Equus caballus TOMM20, translocase of outer mitochondrial membrane 20 homolog (yeast)

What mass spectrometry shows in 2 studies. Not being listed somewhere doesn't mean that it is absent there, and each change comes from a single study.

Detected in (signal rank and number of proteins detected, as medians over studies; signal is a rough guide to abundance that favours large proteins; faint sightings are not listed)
left atrium	#1700 of 3500 (2 studies, 1500 to 1800)
right atrium	#2000 of 4800 (1 study)
right ventricle	#2100 of 4600 (1 study)
left ventricle	#2200 of 4500 (1 study)